Fundc2 – FUN14 domain-containing protein 2, Rattus norvegicus [D3ZAQ0]

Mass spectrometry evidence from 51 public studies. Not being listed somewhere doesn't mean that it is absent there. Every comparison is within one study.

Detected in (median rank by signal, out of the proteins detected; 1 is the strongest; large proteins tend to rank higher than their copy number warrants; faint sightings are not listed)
plantaris muscle  no. 270 of 1100 (1 study)
tibialis anterior muscle  no. 210 of 640 (1 study)
PC12 cells  no. 600 of 3600 (1 study)
glomerulus  no. 820 of 6200 (1 study)
kidney tubules  no. 960 of 5900 (1 study)
INS-1E cells  no. 1000 of 6300 (2 studies, 940 to 1100)
heart  no. 910 of 4200 (9 studies, middle half 700 to 1000)
heart left ventricle  no. 930 of 3300 (4 studies, 450 to 2000)
trigeminal ganglion  no. 1500 of 4800 (1 study)
left ventricle  no. 1600 of 5400 (1 study)
atrial cardiomyocytes  no. 1500 of 4400 (1 study)
kidney  no. 2000 of 7600 (2 studies, 1600 to 2300)
right ventricle  no. 1700 of 5300 (1 study)
INS-1 cells  no. 1800 of 5000 (1 study)
R28 cells  no. 1600 of 4200 (1 study)
cerebellar white matter  no. 1800 of 4900 (1 study)
nucleus accumbens  no. 2000 of 5900 (2 studies, 1000 to 2900)
cerebellum molecular layer  no. 1900 of 5100 (1 study)
medial prefrontal cortex  no. 1800 of 4500 (1 study)
cultured neuronal cells  no. 2500 of 6300 (1 study)
left atrium  no. 2600 of 5600 (1 study)
right atrium  no. 2600 of 5700 (1 study)
primitive heart tube  no. 2900 of 7100 (1 study)
cardiomyocytes  no. 2700 of 5500 (1 study)
spinal cord  no. 3000 of 6700 (2 studies, 2900 to 3100)
hippocampus  no. 2800 of 5600 (5 studies, 2200 to 3700)
submandibular gland  no. 2600 of 4700 (1 study)
frontal cortex  no. 2900 of 5800 (2 studies, 2500 to 3400)
oligodendrocyte precursor cells  no. 2300 of 3400 (1 study)
bone marrow mesenchymal stromal cells  no. 3700 of 7300 (1 study)
medial amygdala  no. 2900 of 4500 (1 study)
NR8383 cells  no. 3700 of 6000 (1 study)
neurointermediate lobe of pituitary  no. 4100 of 7400 (2 studies, 3300 to 4900)
heart primordium  no. 4400 of 7200 (1 study)

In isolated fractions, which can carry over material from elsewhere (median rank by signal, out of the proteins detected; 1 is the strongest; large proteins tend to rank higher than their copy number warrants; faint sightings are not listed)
INS-1E cells, membranes  no. 560 of 9300 (1 study)
right ventricle, mitochondria  no. 640 of 2500 (1 study)
L6 myoblasts, membranes  no. 1700 of 6200 (1 study)
INS-1E cells, nucleus  no. 2400 of 9300 (1 study)

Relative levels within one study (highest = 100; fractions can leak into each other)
left ventricle 100, right ventricle 85, left atrium 37, right atrium 35
angiotumoroids 100, microvascular fragment spheroids 69, tumor cell spheroids 35
fractions of INS-1E cells: membranes 100, whole 48, nucleus 18, cytoplasm 3

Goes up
angiotumoroids of primary rat breast tumor cells co-cultured with adipose-derived microvascular fragments in low-attachment culture vs spheroids of primary rat breast tumor cells grown in low-attachment culture; angiotumoroid (tumor cells plus microvascular fragments) vs tumor cell spheroid: 2.6-fold (n=4)
colonic epithelial cells isolated from male Wistar Munich rats; bile acid diet (1% w/w, 10 days) vs control diet: 1.5-fold (n=5)
rat alveolar macrophage NR8383 cells; iE-DAP (24 h) vs untreated: 1.8-fold (n=4)

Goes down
neonatal rat ventricular myocytes in culture; Tbx18 transduction vs GFP transduction: 1.3-fold (n=5)

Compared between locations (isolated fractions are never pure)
Rattus norvegicus INS-1E cells; cytoplasm vs total lysate: 23-fold lower (n=3)
Rattus norvegicus INS-1E cells; membrane fraction vs total lysate: 1.7-fold higher (n=3)
Rattus norvegicus INS-1E cells; nucleus vs total lysate: 2.8-fold lower (n=3)
heart tissue of rats; left atrium vs left ventricle: 2.7-fold lower (n=3)
heart tissue of rats; right atrium vs right ventricle: 2.3-fold lower (n=3)